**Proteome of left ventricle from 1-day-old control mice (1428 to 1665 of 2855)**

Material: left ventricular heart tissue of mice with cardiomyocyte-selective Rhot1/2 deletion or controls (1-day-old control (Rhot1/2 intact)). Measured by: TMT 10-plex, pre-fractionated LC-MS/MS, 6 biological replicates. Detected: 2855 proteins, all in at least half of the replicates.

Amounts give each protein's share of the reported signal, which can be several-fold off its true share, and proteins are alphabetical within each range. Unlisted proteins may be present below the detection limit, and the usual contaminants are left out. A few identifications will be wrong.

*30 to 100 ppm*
{"Gene name": "A2m", "Protein name": "Alpha-2-macroglobulin-P"}
{"Gene name": "Abcb8", "Protein name": "Mitochondrial potassium channel ATP-binding subunit"}
{"Gene name": "Abhd11", "Protein name": "sn-1-specific diacylglycerol lipase ABHD11"}
{"Gene name": "Acad10", "Protein name": "Acyl-CoA dehydrogenase family member 10"}
{"Gene name": "Acin1", "Protein name": "Apoptotic chromatin condensation inducer in the nucleus"}
{"Gene name": "Actl6b/Actl6a", "Protein name": "Actin-like protein 6B"}
{"Gene name": "Add1", "Protein name": "Alpha-adducin"}
{"Gene name": "Add3", "Protein name": "Gamma-adducin"}
{"Gene name": "Agk", "Protein name": "Acylglycerol kinase, mitochondrial"}
{"Gene name": "Ahcyl1/Ahcyl2", "Protein name": "S-adenosylhomocysteine hydrolase-like protein 1"}
{"Gene name": "Akr1b7", "Protein name": "Aldo-keto reductase family 1 member B7"}
{"Gene name": "Alad", "Protein name": "Delta-aminolevulinic acid dehydratase"}
{"Gene name": "Ank3", "Protein name": "Ankyrin-3"}
{"Gene name": "Arf5", "Protein name": "ADP-ribosylation factor 5"}
{"Gene name": "Arglu1", "Protein name": "Arginine and glutamate-rich protein 1"}
{"Gene name": "Atp2a2", "Protein name": "Sarcoplasmic/endoplasmic reticulum calcium ATPase 2"}
{"Gene name": "Atp6v1c1", "Protein name": "V-type proton ATPase subunit C 1"}
{"Gene name": "Atpaf1", "Protein name": "ATP synthase mitochondrial F1 complex assembly factor 1"}
{"Gene name": "Bpgm", "Protein name": "Bisphosphoglycerate mutase"}
{"Gene name": "Camk2g", "Protein name": "Calcium/calmodulin-dependent protein kinase type II subunit gamma"}
{"Gene name": "Celf1", "Protein name": "CUGBP Elav-like family member 1"}
{"Gene name": "Cirbp", "Protein name": "Cold-inducible RNA-binding protein"}
{"Gene name": "Cisd2", "Protein name": "CDGSH iron-sulfur domain-containing protein 2"}
{"Gene name": "Clpp", "Protein name": "ATP-dependent Clp protease proteolytic subunit, mitochondrial"}
{"Gene name": "Cmbl", "Protein name": "Carboxymethylenebutenolidase homolog"}
{"Gene name": "Cmc2", "Protein name": "COX assembly mitochondrial protein 2 homolog"}
{"Gene name": "Cnbp", "Protein name": "CCHC-type zinc finger nucleic acid binding protein"}
{"Gene name": "Coa7", "Protein name": "Cytochrome c oxidase assembly factor 7"}
{"Gene name": "Col11a1/Col5a1/Dis3l2/…", "Protein name": "Collagen alpha-1(XI) chain"}
{"Gene name": "Col4a2", "Protein name": "Collagen alpha-2(IV) chain"}
{"Gene name": "Copg1", "Protein name": "Coatomer subunit gamma-1"}
{"Gene name": "Coq7", "Protein name": "NADPH-dependent 3-demethoxyubiquinone 3-hydroxylase, mitochondrial"}
{"Gene name": "Coro6", "Protein name": "Coronin-6"}
{"Gene name": "Cpox", "Protein name": "Oxygen-dependent coproporphyrinogen-III oxidase, mitochondrial"}
{"Gene name": "Cpt1a", "Protein name": "Carnitine O-palmitoyltransferase 1, liver isoform"}
{"Gene name": "Csnk2a1", "Protein name": "Casein kinase II subunit alpha"}
{"Gene name": "Cul2", "Protein name": "Cullin-2"}
{"Gene name": "Czib", "Protein name": "CXXC motif containing zinc binding protein"}
{"Gene name": "Dcps", "Protein name": "m7GpppX diphosphatase"}
{"Gene name": "Ddx3y", "Protein name": "ATP-dependent RNA helicase DDX3Y"}
{"Gene name": "Denr", "Protein name": "Density-regulated protein"}
{"Gene name": "Dhrs11", "Protein name": "Dehydrogenase/reductase SDR family member 11"}
{"Gene name": "Dnajc8", "Protein name": "DnaJ homolog subfamily C member 8"}
{"Gene name": "Dpy30", "Protein name": "Protein dpy-30 homolog"}
{"Gene name": "Dtymk", "Protein name": "Thymidylate kinase"}
{"Gene name": "Dusp3", "Protein name": "Dual specificity protein phosphatase 3"}
{"Gene name": "Ecpas", "Protein name": "Proteasome adapter and scaffold protein ECM29"}
{"Gene name": "Eif2a", "Protein name": "Eukaryotic translation initiation factor 2A"}
{"Gene name": "Eif4a2", "Protein name": "Eukaryotic initiation factor 4A-II"}
{"Gene name": "Eif5b", "Protein name": "Eukaryotic translation initiation factor 5B"}
{"Gene name": "Endog", "Protein name": "Endonuclease G, mitochondrial"}
{"Gene name": "Faf1", "Protein name": "FAS-associated factor 1"}
{"Gene name": "Fkbp7", "Protein name": "Peptidyl-prolyl cis-trans isomerase FKBP7"}
{"Gene name": "Fkbp8", "Protein name": "Peptidyl-prolyl cis-trans isomerase FKBP8"}
{"Gene name": "Flot1", "Protein name": "Flotillin-1"}
{"Gene name": "Fmr1", "Protein name": "Fragile X messenger ribonucleoprotein 1"}
{"Gene name": "Fsip2", "Protein name": "Fibrous sheath-interacting protein 2"}
{"Gene name": "Fxyd1", "Protein name": "Phospholemman"}
{"Gene name": "G3bp2", "Protein name": "Ras GTPase-activating protein-binding protein 2"}
{"Gene name": "Galk1", "Protein name": "Galactokinase"}
{"Gene name": "Get3", "Protein name": "ATPase GET3"}
{"Gene name": "Gpd1", "Protein name": "Glycerol-3-phosphate dehydrogenase [NAD(+)], cytoplasmic"}
{"Gene name": "Gpd2", "Protein name": "Glycerol-3-phosphate dehydrogenase, mitochondrial"}
{"Gene name": "Gpx3", "Protein name": "Glutathione peroxidase 3"}
{"Gene name": "Grcc10", "Protein name": "Protein C10"}
{"Gene name": "Gstm5", "Protein name": "Glutathione S-transferase Mu 5"}
{"Gene name": "Gstz1", "Protein name": "Maleylacetoacetate isomerase"}
{"Gene name": "Higd1a", "Protein name": "HIG1 domain family member 1A, mitochondrial"}
{"Gene name": "Hnrnph2", "Protein name": "Heterogeneous nuclear ribonucleoprotein H2"}
{"Gene name": "Hp1bp3", "Protein name": "Heterochromatin protein 1-binding protein 3"}
{"Gene name": "Hsd17b8", "Protein name": "(3R)-3-hydroxyacyl-CoA dehydrogenase"}
{"Gene name": "Huwe1", "Protein name": "E3 ubiquitin-protein ligase HUWE1"}
{"Gene name": "Hypk", "Protein name": "Huntingtin-interacting protein K"}
{"Gene name": "Igf2bp3", "Protein name": "Insulin-like growth factor 2 mRNA-binding protein 3"}
{"Gene name": "Iqgap1", "Protein name": "Ras GTPase-activating-like protein IQGAP1"}
{"Gene name": "Isca2", "Protein name": "Iron-sulfur cluster assembly 2 homolog, mitochondrial"}
{"Gene name": "Isoc1", "Protein name": "Isochorismatase domain-containing protein 1"}
{"Gene name": "Itga1", "Protein name": "Integrin alpha-1"}
{"Gene name": "Kcnk2", "Protein name": "Potassium channel subfamily K member 2"}
{"Gene name": "Kif11", "Protein name": "Kinesin-like protein KIF11"}
{"Gene name": "Kpna4", "Protein name": "Importin subunit alpha-3"}
{"Gene name": "Lamp1", "Protein name": "Lysosome-associated membrane glycoprotein 1"}
{"Gene name": "Lars1", "Protein name": "Leucine--tRNA ligase, cytoplasmic"}
{"Gene name": "Lhpp", "Protein name": "Phospholysine phosphohistidine inorganic pyrophosphate phosphatase"}
{"Gene name": "Lrrc47", "Protein name": "Leucine-rich repeat-containing protein 47"}
{"Gene name": "Lsm2", "Protein name": "U6 snRNA-associated Sm-like protein LSm2"}
{"Gene name": "Lsm6", "Protein name": "U6 snRNA-associated Sm-like protein LSm6"}
{"Gene name": "Macf1", "Protein name": "Microtubule-actin cross-linking factor 1, isoforms 1/2/3/4"}
{"Gene name": "Maip1", "Protein name": "m-AAA protease-interacting protein 1, mitochondrial"}
{"Gene name": "Map3k20", "Protein name": "Mitogen-activated protein kinase kinase kinase 20"}
{"Gene name": "Mars1", "Protein name": "Methionine--tRNA ligase, cytoplasmic"}
{"Gene name": "Micos10", "Protein name": "MICOS complex subunit Mic10"}
{"Gene name": "Mlycd", "Protein name": "Malonyl-CoA decarboxylase, mitochondrial"}
{"Gene name": "Mpv17", "Protein name": "Mitochondrial inner membrane protein Mpv17"}
{"Gene name": "Mrpl22", "Protein name": "Large ribosomal subunit protein uL22m"}
{"Gene name": "Mrpl39", "Protein name": "Large ribosomal subunit protein mL39"}
{"Gene name": "Mrpl47", "Protein name": "Large ribosomal subunit protein uL29m"}
{"Gene name": "Mrpl58", "Protein name": "Large ribosomal subunit protein mL62"}
{"Gene name": "Mrps12", "Protein name": "Small ribosomal subunit protein uS12m"}
{"Gene name": "Mrps18a", "Protein name": "Large ribosomal subunit protein mL66"}
{"Gene name": "Mrps7", "Protein name": "Small ribosomal subunit protein uS7m"}
{"Gene name": "Mrps9", "Protein name": "Small ribosomal subunit protein uS9m"}
{"Gene name": "Mtdh", "Protein name": "Protein LYRIC"}
{"Gene name": "Mtfp1", "Protein name": "Mitochondrial fission process protein 1"}
{"Gene name": "Naa50", "Protein name": "N-alpha-acetyltransferase 50"}
{"Gene name": "Nceh1", "Protein name": "Neutral cholesterol ester hydrolase 1"}
{"Gene name": "Ndrg1", "Protein name": "Protein NDRG1"}
{"Gene name": "Ndufb2", "Protein name": "NADH dehydrogenase [ubiquinone] 1 beta subcomplex subunit 2, mitochondrial"}
{"Gene name": "Nenf", "Protein name": "Neudesin"}
{"Gene name": "Nherf2", "Protein name": "Na(+)/H(+) exchange regulatory cofactor NHE-RF2"}
{"Gene name": "Nln", "Protein name": "Neurolysin, mitochondrial"}
{"Gene name": "Nop56", "Protein name": "Nucleolar protein 56"}
{"Gene name": "Nop58", "Protein name": "Nucleolar protein 58"}
{"Gene name": "Nos1", "Protein name": "Nitric oxide synthase 1"}
{"Gene name": "Nqo2", "Protein name": "Ribosyldihydronicotinamide dehydrogenase [quinone]"}
{"Gene name": "Nudt3", "Protein name": "Diphosphoinositol polyphosphate phosphohydrolase 1"}
{"Gene name": "Opa3", "Protein name": "Optic atrophy 3 protein homolog"}
{"Gene name": "P01864", "Protein name": "Ig gamma-2A chain C region secreted form"}
{"Gene name": "Pacsin3", "Protein name": "Protein kinase C and casein kinase II substrate protein 3"}
{"Gene name": "Pc", "Protein name": "Pyruvate carboxylase, mitochondrial"}
{"Gene name": "Pdk3", "Protein name": "[Pyruvate dehydrogenase (acetyl-transferring)] kinase isozyme 3, mitochondrial"}
{"Gene name": "Phyh", "Protein name": "Phytanoyl-CoA dioxygenase, peroxisomal"}
{"Gene name": "Pin1", "Protein name": "Peptidyl-prolyl cis-trans isomerase NIMA-interacting 1"}
{"Gene name": "Plpbp", "Protein name": "Pyridoxal phosphate homeostasis protein"}
{"Gene name": "Pls3", "Protein name": "Plastin-3"}
{"Gene name": "Pmfbp1", "Protein name": "Polyamine-modulated factor 1-binding protein 1"}
{"Gene name": "Pmm2", "Protein name": "Phosphomannomutase 2"}
{"Gene name": "Ppm1a", "Protein name": "Protein phosphatase 1A"}
{"Gene name": "Ppp1ca", "Protein name": "Serine/threonine-protein phosphatase PP1-alpha catalytic subunit"}
{"Gene name": "Ppp6c", "Protein name": "Serine/threonine-protein phosphatase 6 catalytic subunit"}
{"Gene name": "Pqbp1", "Protein name": "Polyglutamine-binding protein 1"}
{"Gene name": "Prkag1", "Protein name": "5'-AMP-activated protein kinase subunit gamma-1"}
{"Gene name": "Prpf8", "Protein name": "Pre-mRNA-processing-splicing factor 8"}
{"Gene name": "Prune1", "Protein name": "Exopolyphosphatase PRUNE1"}
{"Gene name": "Prxl2b", "Protein name": "Prostamide/prostaglandin F synthase"}
{"Gene name": "Psmd7", "Protein name": "26S proteasome non-ATPase regulatory subunit 7"}
{"Gene name": "Psme3", "Protein name": "Proteasome activator complex subunit 3"}
{"Gene name": "Pspc1", "Protein name": "Paraspeckle component 1"}
{"Gene name": "Ptcd3", "Protein name": "Small ribosomal subunit protein mS39"}
{"Gene name": "Ptrh2", "Protein name": "Peptidyl-tRNA hydrolase 2, mitochondrial"}
{"Gene name": "Rab21", "Protein name": "Ras-related protein Rab-21"}
{"Gene name": "Rab35", "Protein name": "Ras-related protein Rab-35"}
{"Gene name": "Rap1gds1", "Protein name": "Rap1 GTPase-GDP dissociation stimulator 1"}
{"Gene name": "Rcn2", "Protein name": "Reticulocalbin-2"}
{"Gene name": "Rhoc", "Protein name": "Rho-related GTP-binding protein RhoC"}
{"Gene name": "Rock1", "Protein name": "Rho-associated protein kinase 1"}
{"Gene name": "Rps6ka3/Rps6ka1/Rps6ka2", "Protein name": "Ribosomal protein S6 kinase alpha-3"}
{"Gene name": "Rras2", "Protein name": "Ras-related protein R-Ras2"}
{"Gene name": "Ruvbl1", "Protein name": "RuvB-like 1"}
{"Gene name": "Sacm1l", "Protein name": "Phosphatidylinositol-3-phosphatase SAC1"}
{"Gene name": "Sdhc", "Protein name": "Succinate dehydrogenase cytochrome b560 subunit, mitochondrial"}
{"Gene name": "Sec13", "Protein name": "Protein SEC13 homolog"}
{"Gene name": "Sec22b", "Protein name": "Vesicle-trafficking protein SEC22b"}
{"Gene name": "Septin8", "Protein name": "Septin-8"}
{"Gene name": "Sf1", "Protein name": "Splicing factor 1"}
{"Gene name": "Sgcg", "Protein name": "Gamma-sarcoglycan"}
{"Gene name": "Slc3a2", "Protein name": "Amino acid transporter heavy chain SLC3A2"}
{"Gene name": "Smc3", "Protein name": "Structural maintenance of chromosomes protein 3"}
{"Gene name": "Snrnp200", "Protein name": "U5 small nuclear ribonucleoprotein 200 kDa helicase"}
{"Gene name": "Sntb1", "Protein name": "Beta-1-syntrophin"}
{"Gene name": "Speg", "Protein name": "Striated muscle-specific serine/threonine-protein kinase"}
{"Gene name": "Sptan1", "Protein name": "Spectrin alpha chain, non-erythrocytic 1"}
{"Gene name": "Ssbp1", "Protein name": "Single-stranded DNA-binding protein, mitochondrial"}
{"Gene name": "Ssr1", "Protein name": "Translocon-associated protein subunit alpha"}
{"Gene name": "Ssr3", "Protein name": "Translocon-associated protein subunit gamma"}
{"Gene name": "Stoml2", "Protein name": "Stomatin-like protein 2, mitochondrial"}
{"Gene name": "Strn", "Protein name": "Striatin"}
{"Gene name": "Stx12", "Protein name": "Syntaxin-12"}
{"Gene name": "Supv3l1", "Protein name": "ATP-dependent RNA helicase SUPV3L1, mitochondrial"}
{"Gene name": "Synpo2", "Protein name": "Synaptopodin-2"}
{"Gene name": "Tm9sf2", "Protein name": "Transmembrane 9 superfamily member 2"}
{"Gene name": "Tmem38a", "Protein name": "Trimeric intracellular cation channel type A"}
{"Gene name": "Tns2", "Protein name": "Tensin-2"}
{"Gene name": "Tpd52", "Protein name": "Tumor protein D52"}
{"Gene name": "Tppp3", "Protein name": "Tubulin polymerization-promoting protein family member 3"}
{"Gene name": "Twf2", "Protein name": "Twinfilin-2"}
{"Gene name": "Uba3", "Protein name": "NEDD8-activating enzyme E1 catalytic subunit"}
{"Gene name": "Ubap2", "Protein name": "Ubiquitin-associated protein 2"}
{"Gene name": "Ube2k", "Protein name": "Ubiquitin-conjugating enzyme E2 K"}
{"Gene name": "Ufd1", "Protein name": "Ubiquitin recognition factor in ER-associated degradation protein 1"}
{"Gene name": "Usp28", "Protein name": "Ubiquitin carboxyl-terminal hydrolase 28"}
{"Gene name": "Vps26a", "Protein name": "Vacuolar protein sorting-associated protein 26A"}
{"Gene name": "Ybx3", "Protein name": "Y-box-binding protein 3"}

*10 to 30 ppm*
{"Gene name": "Abcb7", "Description": "Iron-sulfur clusters transporter ABCB7, mitochondrial"}
{"Gene name": "Acaa1a", "Description": "3-ketoacyl-CoA thiolase A, peroxisomal"}
{"Gene name": "Adk", "Description": "Adenosine kinase"}
{"Gene name": "Akap9", "Description": "A-kinase anchor protein 9"}
{"Gene name": "Ap2a2", "Description": "AP-2 complex subunit alpha-2"}
{"Gene name": "Arpc5l", "Description": "Actin-related protein 2/3 complex subunit 5-like protein"}
{"Gene name": "Atxn2l", "Description": "Ataxin-2-like protein"}
{"Gene name": "Ccar2", "Description": "Cell cycle and apoptosis regulator protein 2"}
{"Gene name": "Ccdc88c", "Description": "Protein Daple"}
{"Gene name": "Cds2", "Description": "Phosphatidate cytidylyltransferase 2"}
{"Gene name": "Cops3", "Description": "COP9 signalosome complex subunit 3"}
{"Gene name": "Cpsf6", "Description": "Cleavage and polyadenylation specificity factor subunit 6"}
{"Gene name": "Crkl", "Description": "Crk-like protein"}
{"Gene name": "Ctbp1/Ctbp2", "Description": "C-terminal-binding protein 1"}
{"Gene name": "Cyrib", "Description": "CYFIP-related Rac1 interactor B"}
{"Gene name": "Ddx46", "Description": "Probable ATP-dependent RNA helicase DDX46"}
{"Gene name": "Eef1d", "Description": "Elongation factor 1-delta"}
{"Gene name": "Fkbp2", "Description": "Peptidyl-prolyl cis-trans isomerase FKBP2"}
{"Gene name": "Gbe1", "Description": "1,4-alpha-glucan-branching enzyme"}
{"Gene name": "Hnrnpk", "Description": "Heterogeneous nuclear ribonucleoprotein K"}
{"Gene name": "Hnrnpll", "Description": "Heterogeneous nuclear ribonucleoprotein L-like"}
{"Gene name": "Lsm12", "Description": "Protein LSM12"}
{"Gene name": "Lypla2", "Description": "Acyl-protein thioesterase 2"}
{"Gene name": "Lyrm7", "Description": "Complex III assembly factor LYRM7"}
{"Gene name": "Mob1b/Mob1a", "Description": "MOB kinase activator 1B"}
{"Gene name": "Mrpl38", "Description": "Large ribosomal subunit protein mL38"}
{"Gene name": "Mrpl46", "Description": "Large ribosomal subunit protein mL46"}
{"Gene name": "Mrrf", "Description": "Ribosome-recycling factor, mitochondrial"}
{"Gene name": "Myo9b/Spef2", "Description": "Unconventional myosin-IXb"}
{"Gene name": "Nmral1", "Description": "NmrA-like family domain-containing protein 1"}
{"Gene name": "Nsf", "Description": "Vesicle-fusing ATPase"}
{"Gene name": "Ostf1", "Description": "Osteoclast-stimulating factor 1"}
{"Gene name": "Oxa1l", "Description": "Mitochondrial inner membrane protein OXA1L"}
{"Gene name": "Parvb", "Description": "Beta-parvin"}
{"Gene name": "Pecam1", "Description": "Platelet endothelial cell adhesion molecule"}
{"Gene name": "Pgam5", "Description": "Serine/threonine-protein phosphatase PGAM5, mitochondrial"}
{"Gene name": "Pgrmc1", "Description": "Membrane-associated progesterone receptor component 1"}
{"Gene name": "Pnp", "Description": "Purine nucleoside phosphorylase"}
{"Gene name": "Ppme1", "Description": "Protein phosphatase methylesterase 1"}
{"Gene name": "Ppp3ca", "Description": "Protein phosphatase 3 catalytic subunit alpha"}
{"Gene name": "Rcn3", "Description": "Reticulocalbin-3"}
{"Gene name": "Serpina1d", "Description": "Alpha-1-antitrypsin 1-4"}
{"Gene name": "Sh3gl1", "Description": "Endophilin-A2"}
{"Gene name": "Snrpg", "Description": "Small nuclear ribonucleoprotein G"}
{"Gene name": "Sorbs1", "Description": "Sorbin and SH3 domain-containing protein 1"}
{"Gene name": "Spta1", "Description": "Spectrin alpha chain, erythrocytic 1"}
{"Gene name": "Stk24/Stk26", "Description": "Serine/threonine-protein kinase 24"}
{"Gene name": "Tbcd", "Description": "Tubulin-specific chaperone D"}
{"Gene name": "Tnpo1", "Description": "Transportin-1"}
{"Gene name": "Tuba8", "Description": "Tubulin alpha-8 chain"}
{"Gene name": "Twf1", "Description": "Twinfilin-1"}
{"Gene name": "Wdr82", "Description": "WD repeat-containing protein 82"}
{"Gene name": "Wfs1", "Description": "Wolframin"}
{"Gene name": "Yars2", "Description": "Tyrosine--tRNA ligase, mitochondrial"}
{"Gene name": "Ythdf3/Ythdf2", "Description": "YTH domain-containing family protein 3"}